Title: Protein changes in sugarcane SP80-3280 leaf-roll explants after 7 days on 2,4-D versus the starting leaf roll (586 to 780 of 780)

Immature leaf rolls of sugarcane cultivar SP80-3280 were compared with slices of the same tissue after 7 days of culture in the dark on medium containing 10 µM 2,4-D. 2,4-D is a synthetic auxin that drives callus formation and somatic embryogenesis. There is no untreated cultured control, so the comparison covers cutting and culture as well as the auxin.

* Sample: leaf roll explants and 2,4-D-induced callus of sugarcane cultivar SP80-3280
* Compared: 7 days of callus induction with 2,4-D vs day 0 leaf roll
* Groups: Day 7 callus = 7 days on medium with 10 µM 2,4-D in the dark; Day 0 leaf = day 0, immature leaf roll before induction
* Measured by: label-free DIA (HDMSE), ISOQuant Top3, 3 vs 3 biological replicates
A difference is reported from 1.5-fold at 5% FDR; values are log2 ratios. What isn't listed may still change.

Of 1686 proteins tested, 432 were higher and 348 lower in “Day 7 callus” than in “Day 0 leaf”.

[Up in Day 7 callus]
* glutamine synthetase, chloroplastic (Sspon.05G0021990-1B); +0.9
* aspartate aminotransferase, chloroplastic (Sspon.04G0001470-2P); +0.9
* probable methionine--tRNA ligase (Sspon.01G0036080-2D); +0.9
* probable aldo-keto reductase 3 (Sspon.02G0025580-3C); +0.9
* T-complex protein 1 subunit beta (Sspon.03G0017690-2B); +0.9
* probable chalcone--flavonone isomerase 3 (Sspon.07G0018110-1A); +0.9
* putative aconitate hydratase, cytoplasmic (Sspon.01G0002150-3C); +0.9
* NADP-dependent malic enzyme 3 (Sspon.07G0009770-2B); +0.9
* ABC transporter C family member 2-like (Sspon.05G0002880-2C); +0.9
* cytochrome b5 (Sspon.01G0044460-3D); +0.9
* eukaryotic translation initiation factor 3 subunit H (Sspon.05G0013190-1A); +0.9
* glutathione S-transferase 4-like (Sspon.07G0013110-1A); +0.9
* isocitrate dehydrogenase (Sspon.03G0010040-1P); +0.9
* long chain acyl-CoA synthetase 8 (Sspon.05G0020530-1T); +0.9
* phosphoribosylaminoimidazole-succinocarboxamide synthase, chloroplastic (Sspon.02G0012840-1P); +0.9
* Glucose-6-phosphate 1-dehydrogenase 2, chloroplastic (Sspon.05G0013680-1A); +0.9
* pyruvate decarboxylase 1-like (Sspon.03G0021200-1A); +0.9
* transketolase, chloroplastic (Sspon.08G0016220-1A); +0.9
* mRNA splicing factor1 (Sspon.06G0027390-1P); +0.9
* 26S proteasome non-ATPase regulatory subunit 1 homolog A (Sspon.06G0022950-1T); +0.9
* acetyltransferase 1-like protein (Sspon.03G0032500-1B); +0.9
* Protein transport protein SEC31 homolog B (Sspon.02G0001870-3C); +0.9
* alanine--tRNA ligase (Sspon.07G0037800-1D); +0.9
* coatomer subunit epsilon-1 (Sspon.05G0002510-1A); +0.9
* Octicosapeptide/Phox/Bem1p family protein (Sspon.03G0020230-1A); +0.9
* acetyl-coenzyme A synthetase, chloroplastic/glyoxysomal (Sspon.04G0011260-1A); +0.9
* Ubiquitin receptor RAD23c (Sspon.02G0014930-3D); +0.9
* ADP,ATP carrier protein, mitochondrial (Sspon.08G0009050-1A); +0.9
* alanine aminotransferase 2 (Sspon.02G0003400-2B); +0.9
* ras-related protein RABA3-like (Sspon.08G0001430-2D); +0.8
* 14-3-3-like protein GF14-D (Sspon.06G0025370-1B); +0.8
* Polyadenylate-binding protein 2 (Sspon.02G0039620-1P); +0.8
* organelle RRM domain-containing protein 2, mitochondrial (Sspon.06G0011710-1A); +0.8
* disease resistance protein RGA2-like isoform X1 (Sspon.07G0020390-3D); +0.8
* pyrophosphate--fructose 6-phosphate 1-phosphotransferase subunit beta (Sspon.08G0021760-1B); +0.8
* tRNA (cytosine(34)-C(5))-methyltransferase isoform X2 (Sspon.06G0000390-3D); +0.8
* DNA-directed RNA polymerases II, IV and V subunit 3 (Sspon.02G0018120-2B); +0.8
* DEAD-box ATP-dependent RNA helicase 38 (Sspon.01G0003180-1A); +0.8
* eukaryotic translation initiation factor 3 subunit A (Sspon.03G0022710-1A); +0.8
* nuclear cap-binding protein subunit 1 (Sspon.01G0009690-1A); +0.8
* Cysteine--tRNA ligase 1 cytoplasmic (Sspon.07G0000980-1A); +0.8
* Peroxidase 1-like (Sspon.03G0015030-2P); +0.8
* actin-2 (Sspon.01G0021190-1A); +0.8
* Proline--tRNA ligase, cytoplasmic (Sspon.06G0020430-2C); +0.8
* Fructokinase-1 (Sspon.03G0001350-1A); +0.8
* 26S proteasome regulatory subunit S10B homolog B (Sspon.04G0015600-3D); +0.8
* universal stress protein PHOS32-like (Sspon.07G0006650-1A); +0.8
* 26S proteasome regulatory subunit S10B homolog B (Sspon.04G0015600-1A); +0.8
* vesicle-fusing ATPase (Sspon.07G0004050-2B); +0.8
* Alanine--tRNA ligase (Sspon.07G0037860-1D); +0.8
* importin subunit beta-1 (Sspon.04G0002700-1A); +0.8
* protein disulfide isomerase-like 2-2 (Sspon.03G0014720-3C); +0.8
* T-complex protein 1 subunit eta (Sspon.04G0013530-2D); +0.8
* Delta-1-pyrroline-5-carboxylate synthase B (Sspon.07G0006600-2B); +0.8
* prohibitin-1, mitochondrial-like (Sspon.01G0032350-1A); +0.8
* protein disulfide isomerase-like 2-2 (Sspon.03G0014720-1A); +0.8
* DNA replication licensing factor MCM2 (Sspon.06G0014050-2B); +0.8
* GTP-binding nuclear protein Ran-2 (Sspon.03G0010240-1A); +0.8
* 60S acidic ribosomal protein P2A (Sspon.05G0033160-1C); +0.8
* calcium-binding protein CBP (Sspon.05G0020020-1A); +0.8
* eukaryotic translation initiation factor 3 subunit C (Sspon.02G0011690-2B); +0.8
* ubiquitin family protein (Sspon.06G0003500-1A); +0.8
* stem-specific protein TSJT1-like (Sspon.05G0030020-3D); +0.8
* Cathepsin B-like cysteine proteinase 3 (Sspon.02G0036590-2C); +0.8
* putative snRK/SAPK family protein kinase (Sspon.05G0011250-2P); +0.8
* RGG repeats nuclear RNA binding protein A-like (Sspon.03G0007520-2P); +0.8
* NHP2-like protein 1 (Sspon.01G0006430-2B); +0.8
* myosin heavy chain, skeletal muscle (Sspon.05G0002650-1P); +0.8
* patatin-like protein 2 (Sspon.06G0004840-4P); +0.7
* bifunctional L-3-cyanoalanine synthase/cysteine synthase 2, mitochondrial (Sspon.05G0014650-1P); +0.7
* 5-enolpyruvylshikimate-3-phosphate synthase (Sspon.08G0016210-1A); +0.7
* 2-hydroxyacyl-CoA lyase (Sspon.03G0022050-1A); +0.7
* 2-isopropylmalate synthase A-like (Sspon.07G0017060-1A); +0.7
* DNA-binding protein MNB1B (Sspon.08G0000620-4D); +0.7
* NHP2-like protein 1 (Sspon.01G0002060-1A); +0.7
* Late embryogenesis abundant protein group 2 (Sspon.01G0032460-1A); +0.7
* hsp70-Hsp90 organizing protein (Sspon.04G0007360-2B); +0.7
* phosphoenolpyruvate carboxylase (Sspon.04G0014380-2C); +0.7
* importin beta-like SAD2 (Sspon.04G0012330-1A); +0.7
* PITH domain-containing protein 1 (Sspon.03G0013240-2B); +0.7
* Nascent polypeptide-associated complex alpha subunit-like protein (Sspon.01G0009760-4D); +0.7
* eukaryotic initiation factor 4A-3 (Sspon.04G0018470-2B); +0.7
* elongation factor 1-alpha (Sspon.02G0005260-1A); +0.7
* bifunctional protein FolD 4, chloroplastic (Sspon.04G0029560-1B); +0.7
* Ras-related protein Rab7 (Sspon.07G0004190-1A); +0.7
* Ubiquitin domain-containing protein DSK2b (Sspon.01G0013740-1A); +0.7
* stearoyl-[acyl-carrier-protein] 9-desaturase 2, chloroplastic (Sspon.03G0028120-1B); +0.7
* IAA-amino acid hydrolase ILR1-like 1 (Sspon.03G0013200-2B); +0.7
* salutaridine reductase-like (Sspon.05G0006590-3C); +0.7
* cytosolic isocitrate dehydrogenase (Sspon.03G0010040-2B); +0.7
* dihydropyrimidine dehydrogenase (NADP(+)), chloroplastic (Sspon.04G0003970-1A); +0.7
* PITH domain-containing protein At3g04780 (Sspon.01G0048880-1B); +0.7
* lysine--tRNA ligase (Sspon.01G0022650-2B); +0.7
* peptidyl-prolyl cis-trans isomerase CYP40 (Sspon.08G0011560-1A); +0.7
* Retrotransposon protein Ty1-copia subclass (Sspon.04G0004570-2B); +0.7
* polypyrimidine tract-binding protein homolog 3 (Sspon.07G0007120-2B); +0.7
* FAM10 family protein (Sspon.04G0033310-1C); +0.7
* Ubiquitin carboxyl-terminal hydrolase 14-like (Sspon.03G0022020-2P); +0.7
* probable bifunctional methylthioribulose-1-phosphate dehydratase/enolase-phosphatase E1 (Sspon.06G0014070-1A); +0.7
* Actin-7 (Sspon.03G0029260-1B); +0.7
* Molybdopterin biosynthesis protein CNX1 (Sspon.05G0021880-2D); +0.7
* cinnamoyl-CoA reductase 1 (Sspon.04G0013460-1T); +0.7
* DNA damage-binding protein 1a (Sspon.07G0000280-2C); +0.7
* bifunctional L-3-cyanoalanine synthase/cysteine synthase 2, mitochondrial (Sspon.05G0014650-1A); +0.7
* fructose-bisphosphate aldolase 1, cytoplasmic (Sspon.04G0012290-2B); +0.6
* glycine-rich RNA-binding protein 2 (Sspon.01G0025010-1P); +0.6
* phospholipase d alpha 1 (Sspon.02G0045710-1B); +0.6
* heat shock cognate 70 kDa protein 2 (Sspon.02G0029090-3C); +0.6
* aminoacylase-1 (Sspon.06G0001820-2C); +0.6
* Delta-aminolevulinic acid dehydratase, chloroplastic (Sspon.08G0001950-1A); +0.6
* valine--tRNA ligase, mitochondrial 1 (Sspon.06G0010530-1A); +0.6
* Arginine--tRNA ligase chloroplastic/mitochondrial (Sspon.07G0012250-2B); +0.6
* RNA-binding (RRM/RBD/RNP motifs) family protein (Sspon.08G0005280-1P); +0.6
* D-3-phosphoglycerate dehydrogenase 3, chloroplastic-like (Sspon.05G0002190-1P); +0.6
* aldehyde dehydrogenase family 7 member A1 (Sspon.02G0013900-2C); +0.6
* Adenosylhomocysteinase (Sspon.06G0013840-1A); +0.6
* isoleucine--tRNA ligase, cytoplasmic (Sspon.04G0011690-1A); +0.6
* formate--tetrahydrofolate ligase (Sspon.02G0037480-1B); +0.6
* glutamine synthetase cytosolic isozyme 1-1 (Sspon.04G0004050-2B); +0.6
* threonine synthase, chloroplastic-like (Sspon.03G0008460-1A); +0.6
* transmembrane protein 214-A (Sspon.03G0035610-1B); +0.6
* shikimate biosynthesis protein aroDE (Sspon.03G0033870-1B); +0.6
* leucine aminopeptidase (Sspon.01G0031190-1A); +0.6
* protein TPR1 isoform X2 (Sspon.03G0017500-2B); +0.6

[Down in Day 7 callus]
* 12-oxophytodienoate reductase 7 (Sspon.08G0010980-1A); -0.8
* heat shock 70 kDa protein BIP2 (Sspon.01G0047060-1B); -0.8
* glycerophosphodiester phosphodiesterase GDPDL3 (Sspon.04G0009330-3C); -0.8
* myosin heavy chain-related (Sspon.06G0002220-1A); -0.8
* U2 small nuclear ribonucleoprotein A' (Sspon.01G0032980-1A); -0.8
* tRNA-aminoacylation cofactor ARC1 (Sspon.03G0003720-2B); -0.8
* polyphenol oxidase I, chloroplastic-like (Sspon.06G0009750-1A); -0.8
* 5-methyltetrahydropteroyltriglutamate--homocysteine methyltransferase 1 (Sspon.01G0024520-1P); -0.8
* Retrovirus-related Pol polyprotein LINE-1 (Sspon.03G0021940-1P); -0.8
* dihydrolipoyllysine-residue acetyltransferase component 3 of pyruvate dehydrogenase complex, mitochondrial-like (Sspon.04G0014970-2B); -0.7
* UDP-D-apiose/UDP-D-xylose synthase (Sspon.03G0038490-1P); -0.7
* beta-glucosidase 7 (Sspon.01G0025920-4D); -0.7
* DNA-directed RNA polymerases II, IV and V subunit 11-like (Sspon.05G0014760-1A); -0.7
* GTP-binding protein SAR1A-like (Sspon.02G0032750-2C); -0.7
* Thioredoxin H-type (Sspon.07G0000910-1A); -0.7
* putative L-cysteine desulfhydrase 1 (Sspon.03G0034520-1T); -0.7
* V-type proton ATPase subunit B 2-like (Sspon.08G0007100-2P); -0.7
* putative aconitate hydratase, cytoplasmic (Sspon.06G0009790-1A); -0.7
* Protein EXORDIUM-like 2 (Sspon.06G0000420-2B); -0.7
* ras-related protein RIC2 (Sspon.08G0007650-3C); -0.7
* peroxidase 2-like (Sspon.02G0002640-1A); -0.7
* peroxidase 2-like (Sspon.02G0002490-1A); -0.7
* alternative NAD(P)H-ubiquinone oxidoreductase C1, chloroplastic/mitochondrial isoform X1 (Sspon.08G0011710-2C); -0.7
* probable glucan endo-1,3-beta-glucosidase A6 (Sspon.02G0010980-1A); -0.7
* probable N-succinyldiaminopimelate aminotransferase DapC (Sspon.02G0013470-1A); -0.7
* probable glutathione S-transferase DHAR2, chloroplastic (Sspon.08G0011000-4D); -0.7
* phosphoglycerate kinase, chloroplastic (Sspon.03G0004290-3C); -0.7
* stress-response A/B barrel domain-containing protein HS1 (Sspon.03G0011920-1A); -0.7
* transmembrane 9 superfamily member 12-like (Sspon.04G0004700-2B); -0.7
* phospholipid transfer protein 1 (Sspon.07G0018180-1A); -0.7
* probable alpha-mannosidase At5g13980 (Sspon.06G0014650-1A); -0.7
* polyphenol oxidase I, chloroplastic-like (Sspon.06G0023250-1B); -0.7
* alpha/beta-Hydrolases superfamily protein (Sspon.07G0008450-2P); -0.7
* 14-3-3-like protein GF14-A (Sspon.06G0000330-3C); -0.7
* SKP1-like protein 1 (Sspon.03G0042160-1C); -0.7
* V-type proton ATPase subunit D (Sspon.05G0036980-1D); -0.7
* histone H2B.1 (Sspon.02G0001740-1P); -0.7
* ras-related protein Rab11C (Sspon.01G0047980-1B); -0.7
* Aspartate--tRNA ligase 2 cytoplasmic (Sspon.03G0024450-2B); -0.7
* SAM domain family protein (Sspon.04G0011210-3C); -0.7
* tubulin beta-3 chain (Sspon.01G0045230-1B); -0.7
* probable pectinesterase/pectinesterase inhibitor 51 (Sspon.03G0028970-1B); -0.7
* Reactive Intermediate Deaminase A, chloroplastic (Sspon.02G0006700-2C); -0.7
* NADH dehydrogenase [ubiquinone] 1 alpha subcomplex subunit 9, mitochondrial (Sspon.04G0035140-1P); -0.7
* splicing factor 3B subunit 6-like protein (Sspon.01G0047520-2D); -0.7
* deoxyuridine 5'-triphosphate nucleotidohydrolase (Sspon.01G0025100-1A); -0.7
* UDP-glucuronic acid decarboxylase 4 (Sspon.07G0009570-3C); -0.7
* isocitrate dehydrogenase (Sspon.04G0009090-1A); -0.7
* protein disulfide isomerase-like 5-2 (Sspon.05G0011220-1A); -0.6
* 26S proteasome non-ATPase regulatory subunit 9 (Sspon.02G0037880-1B); -0.6
* stromal 70 kDa heat shock-related protein, chloroplastic (Sspon.01G0025470-2B); -0.6
* NADH dehydrogenase [ubiquinone] iron-sulfur protein 1, mitochondrial (Sspon.01G0026900-1A); -0.6
* Aconitate hydratase 1 (Sspon.01G0002150-2B); -0.6
* caffeoyl-CoA 3-O-methyltransferase 1 (Sspon.08G0013970-1A); -0.6
* trifunctional UDP-glucose 4,6-dehydratase/UDP-4-keto-6-deoxy-D-glucose 3,5-epimerase/UDP-4-keto-L-rhamnose-reductase RHM1 (Sspon.01G0052050-1C); -0.6
* probable histone H2A variant 3 (Sspon.01G0028210-1A); -0.6
* protein phosphatase 1 regulatory subunit pprA (Sspon.04G0014710-2B); -0.6
* probable ATP synthase 24 kDa subunit, mitochondrial (Sspon.04G0018960-1A); -0.6
* jacalin-related lectin 3 (Sspon.07G0000930-4D); -0.6
* prefoldin subunit 1 (Sspon.04G0033060-1C); -0.6
* cortical cell-delineating protein precursor (Sspon.05G0024110-1B); -0.6
* proteasome subunit alpha type-5 (Sspon.01G0002910-3C); -0.6
* malate dehydrogenase, mitochondrial (Sspon.03G0010210-3C); -0.6
* DEK domain-containing chromatin associated protein (Sspon.01G0022790-2B); -0.6
* ATP synthase subunit beta, mitochondrial-like (Sspon.03G0008800-3C); -0.6
* ATP-citrate synthase beta chain protein 1 (Sspon.03G0034420-1B); -0.6
* lactoylglutathione lyase (Sspon.06G0009730-1A); -0.6
* glyoxylate/succinic semialdehyde reductase 1 (Sspon.04G0010990-1T); -0.6
* vesicle-associated membrane protein 721 (Sspon.01G0048460-1P); -0.6
* cytochrome b-c1 complex subunit Rieske, mitochondrial-like (Sspon.04G0011390-2B); -0.6
* Non-specific lipid transfer protein-like 1 (Sspon.01G0011020-1A); -0.6